# Disks large-associated protein 3 (Dlgap3) in Mus musculus [Q6PFD5]

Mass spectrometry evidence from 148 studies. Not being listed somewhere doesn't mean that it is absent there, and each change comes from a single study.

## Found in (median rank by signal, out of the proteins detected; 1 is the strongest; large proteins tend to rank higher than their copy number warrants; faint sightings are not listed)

thalamus [rank 770 of 8800 (1 study)]
cortical GFP-negative cells [rank 630 of 4700 (1 study)]
prefrontal cortex [rank 830 of 5600 (4 studies, 460 to 1300)]
striatum [rank 1000 of 5100 (9 studies, middle half 690 to 1100)]
cerebral cortex [rank 1100 of 5000 (13 studies, middle half 680 to 1600)]
hippocampus [rank 1400 of 4500 (36 studies, middle half 1100 to 1800)]
frontal cortex [rank 1500 of 5400 (2 studies)]
brain [rank 1600 of 5500 (38 studies, middle half 1200 to 2100)]
dentate gyrus [rank 1700 of 3800 (2 studies, 870 to 2500)]
olfactory bulb [rank 2000 of 5200 (2 studies, 1900 to 2200)]
hypothalamus [rank 2500 of 6300 (5 studies, 1800 to 4000)]
hippocampal graft (Homo sapiens with Mus musculus) [rank 3000 of 7600 (1 study)]
nucleus accumbens [rank 2200 of 3600 (2 studies, 770 to 3500)]
cortex [rank 2700 of 5400 (2 studies, 1300 to 4100)]
cortical neurons [rank 3200 of 6900 (3 studies, 3200 to 3400)]
cultured hippocampal neurons [rank 2600 of 4400 (1 study)]
primary neurons [rank 3800 of 9200 (1 study)]
hippocampal CA pyramidal cell layer [rank 2500 of 3800 (1 study)]
cerebellum [rank 3600 of 6700 (4 studies, 3000 to 4100)]
hippocampal neurons [rank 4300 of 8000 (1 study)]
retina [rank 4400 of 7300 (3 studies, 2600 to 4500)]

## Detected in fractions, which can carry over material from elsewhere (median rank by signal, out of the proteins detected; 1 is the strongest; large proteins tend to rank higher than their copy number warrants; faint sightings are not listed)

cerebral cortex, synaptoneurosomes [rank 540 of 5500 (2 studies, 450 to 620)]
hippocampus, synaptosomes [rank 550 of 5000 (3 studies, 460 to 1600)]
cerebral cortex, synaptic fraction [rank 330 of 1700 (1 study)]
brain, synaptoneurosomes [rank 530 of 4300 (1 study)]
prefrontal cortex, synaptic membranes [rank 470 of 3100 (1 study)]
brain, synaptic vesicles [rank 500 of 3100 (1 study)]
brain, membranes [rank 560 of 3900 (3 studies, 470 to 1000)]
hippocampus, autophagic vesicles [rank 430 of 1800 (1 study)]
striatum, synaptic membranes [rank 530 of 2700 (2 studies, 380 to 690)]
hippocampus, synaptic membranes [rank 580 of 2900 (1 study)]
striatum, synaptosomes [rank 1000 of 7800 (1 study)]
hippocampus, FACS-sorted mossy fiber synaptosomes [rank 630 of 2400 (1 study)]
cerebral cortex, synaptosomes [rank 1000 of 6400 (2 studies, 520 to 1600)]
striatum synaptosomes, synaptosomes [rank 730 of 2500 (1 study)]
synaptosomes [rank 810 of 3000 (1 study)]
frontal cortex, synaptosomes [rank 810 of 2800 (1 study)]
cerebral cortex, cytosol [rank 2300 of 8200 (1 study)]

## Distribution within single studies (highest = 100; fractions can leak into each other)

brain 100, liver 34, kidney 21
brain 100, kidney 43, liver 36
brain 100
frontal cortex 100, hippocampus 83, striatum 71, olfactory bulb 51, down to cerebellum 28

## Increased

4 weeks vs 1 week of age, in brain of C57BL/6J mice: 4× (n=9)
18 months vs 3 months old, wild type, in hippocampus of mice: 1.4× (n=4)

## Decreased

CYLD-deficient vs wild-type, day 3 of reprogramming, in mouse embryonic fibroblasts and early iPSC colonies during reprogramming with Yamanaka factors: 1.8× (n=3)
48 h of epiblast-like cell induction vs untreated, in mouse embryonic stem cells (E14TG2a) differentiated towards epiblast-like cells: quantified only in 0 min (n=4)
R6/2 vs non-carrier, both with astrocyte-targeted ZFP, in striatum of mice: 2.9× (n=3)

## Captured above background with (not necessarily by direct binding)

TH-Cre;Rosa26-TurboID biotinylated-protein pull-down vs wild-type without TurboID, in streptavidin pull-downs from brainstem of adult mice: 2.2× (n=3)
PSD95 turboID vs cytosolic turboID, in streptavidin pull-downs of biotinylated proteins from mouse cortical neurons: 6.5× (n=2)
Homer1 turboID vs cytosolic turboID, in streptavidin pull-downs of biotinylated proteins from mouse cortical neurons: 3.4× (n=2)
PSD95 turboID vs no turboID, in streptavidin pull-downs of biotinylated proteins from mouse cortical neurons: 18× (n=2)
anti-14-3-3θ pull-down vs rabbit IgG pull-down in Cre control mice, in anti-14-3-3θ pull-downs from cortex of 3-month-old mice vs rabbit IgG control pull-downs from cortex of 3-month-old mice: 5.7× (n=12)
PSD95 BioID pull-down vs luciferase BioID control, in BioID streptavidin pull-downs from cultured mouse cortical neurons: 2.6× (n=3)
PSD95 intrabody-TurboID vs control TurboID, wild-type mice, 1 month, in biotinylated proteins captured from hippocampal CA1 pyramidal neurons of mice: 7× (n=4)
PSD95 intrabody-TurboID vs control TurboID, AppNL-G-F mice, 1 month, in biotinylated proteins captured from hippocampal CA1 pyramidal neurons of mice: 4.7× (n=4)
PSD95 intrabody-TurboID vs control TurboID, wild-type mice, 6 months, in biotinylated proteins captured from hippocampal CA1 pyramidal neurons of mice: 6.2× (n=4)
PSD95 intrabody-TurboID vs control TurboID, AppNL-G-F mice, 6 months, in biotinylated proteins captured from hippocampal CA1 pyramidal neurons of mice: 5.8× (n=4); this study has 4 more such comparisons
PSD95-FLAG pull-down vs no-FLAG control, in anti-FLAG pull-downs from hippocampus of P150 mice: 22× (n=3)
PSD-targeted TurboID vs cytoplasmic TurboID, in streptavidin pull-downs from somatosensory cortex of Tlx3-Cre mice (layer 5 IT neurons): 10× (n=3)
PSD-targeted TurboID vs no TurboID, in streptavidin pull-downs from somatosensory cortex of Sim1-Cre mice (layer 5 PT neurons): 41× (n=2)
PSD-targeted TurboID vs cytoplasmic TurboID, in streptavidin pull-downs from somatosensory cortex of Sim1-Cre mice (layer 5 PT neurons): 8.6× (n=3)
APEX2 labeling vs APEX2-negative control, in streptavidin pull-downs from ventral midbrain of adult mice with APEX2 expressed in dopaminergic neurons: quantified only in VM APEX2 (n=4)

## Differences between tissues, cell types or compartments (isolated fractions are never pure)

cerebellum vs hippocampus, males, in Mus musculus synaptic membranes: 5.7× lower (n=4)
cerebellum vs frontal cortex, in Mus musculus: 3.5× lower (n=8)
dorsal spinal cord vs dorsal root ganglia, in Mus musculus: quantified only in Spinal cord (n=6)
kidney vs brain, in Mus musculus: 4.8× lower (n=2)
kidney vs brain, in Mus musculus: 2.4× lower (n=2)
liver vs brain, in Mus musculus: 3× lower (n=2)
liver vs brain, in Mus musculus: 2.8× lower (n=2)

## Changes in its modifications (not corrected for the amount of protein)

S165 phosphorylation (Q6PFD5): high KCl (56 mM, 5 min) vs low KCl (5.6 mM, 5 min), in cultured hippocampal neurons from mouse embryos (DIV21): 1.4× lower (n=4)
S165 phosphorylation (Q6PFD5): pilocarpine-induced status epilepticus vs mock treatment, both 24 h after, diazepam given to both, in hippocampus of adult male C57BL/6N mice: 1.3× lower (n=4)
S404 phosphorylation (Q6PFD5): pilocarpine-induced status epilepticus vs mock treatment, both 4 h after, diazepam given to both, in hippocampus of adult male C57BL/6N mice: 1.9× higher (n=4)
S404 phosphorylation (Q6PFD5): pilocarpine-induced status epilepticus vs mock treatment, both 24 h after, diazepam given to both, in hippocampus of adult male C57BL/6N mice: 1.7× higher (n=4)
S407 phosphorylation (Q6PFD5): pilocarpine-induced status epilepticus vs mock treatment, both 4 h after, diazepam given to both, in hippocampus of adult male C57BL/6N mice: 1.6× higher (n=4)
S410 phosphorylation (Q6PFD5): pilocarpine-induced status epilepticus vs mock treatment, both 4 h after, diazepam given to both, in hippocampus of adult male C57BL/6N mice: 2.6× higher (n=4)
S410 phosphorylation (Q6PFD5): pilocarpine-induced status epilepticus vs mock treatment, both 24 h after, diazepam given to both, in hippocampus of adult male C57BL/6N mice: 1.4× higher (n=4)
S428 phosphorylation (Q6PFD5): high KCl (56 mM, 5 min) vs low KCl (5.6 mM, 5 min), in cultured hippocampal neurons from mouse embryos (DIV21): 1.9× lower (n=4)
S428 phosphorylation (Q6PFD5): pilocarpine-induced status epilepticus vs mock treatment, both 4 h after, diazepam given to both, in hippocampus of adult male C57BL/6N mice: 1.3× higher (n=4)
S429 phosphorylation (Q6PFD5): K3 tauopathy transgenic vs wild type, both vehicle-treated, in brain hemispheres of mice: 1.5× higher (n=4)
S447 phosphorylation (Q6PFD5): high KCl (56 mM, 5 min) vs low KCl (5.6 mM, 5 min), in cultured hippocampal neurons from mouse embryos (DIV21): 1.3× lower (n=4)
S641 phosphorylation (Q6PFD5): pilocarpine-induced status epilepticus vs mock treatment, both 4 h after, diazepam given to both, in hippocampus of adult male C57BL/6N mice: 1.5× lower (n=4)
S712 phosphorylation (Q6PFD5): 4OHT induction of cRAF-ErT2 (2 h) vs non-induced, both with DMSO, in Erk1-knockout, Erk2-null mouse embryonic stem cells expressing analogue-sensitive Erk2 Q103A and inducible cRAF-ErT2: 1.7× higher (n=3)
S712 phosphorylation (Q6PFD5): 1-NM-PP1 vs DMSO pretreatment, both with 4OHT induction, in Erk1-knockout, Erk2-null mouse embryonic stem cells expressing analogue-sensitive Erk2 Q103A and inducible cRAF-ErT2: 2.1× lower (n=3)
S712 phosphorylation (Q6PFD5): high KCl (56 mM, 5 min) vs low KCl (5.6 mM, 5 min), in cultured hippocampal neurons from mouse embryos (DIV21): 1.4× higher (n=4)
S712 phosphorylation (Q6PFD5): low dose SKF vs vehicle, in striatum of mice: 2.3× higher (n=4)
S777 phosphorylation (Q6PFD5): TrkC D240A;D242A knock-in vs wild type, in hippocampus of 4-week-old mice: 1.4× lower (n=4)
S783 phosphorylation (Q6PFD5): pilocarpine-induced status epilepticus vs mock treatment, both 4 h after, diazepam given to both, in hippocampus of adult male C57BL/6N mice: 1.4× lower (n=4)
T786 phosphorylation (Q6PFD5): high KCl (56 mM, 5 min) vs low KCl (5.6 mM, 5 min), in cultured hippocampal neurons from mouse embryos (DIV21): 1.7× lower (n=4)
T786 phosphorylation (Q6PFD5): pilocarpine-induced status epilepticus vs mock treatment, both 4 h after, diazepam given to both, in hippocampus of adult male C57BL/6N mice: 1.9× higher (n=4)
T786 phosphorylation (Q6PFD5): pilocarpine-induced status epilepticus vs mock treatment, both 24 h after, diazepam given to both, in hippocampus of adult male C57BL/6N mice: 2.3× higher (n=4)
Y723 phosphorylation (Q6PFD5): pilocarpine-induced status epilepticus vs mock treatment, both 24 h after, diazepam given to both, in hippocampus of adult male C57BL/6N mice: 1.6× higher (n=4)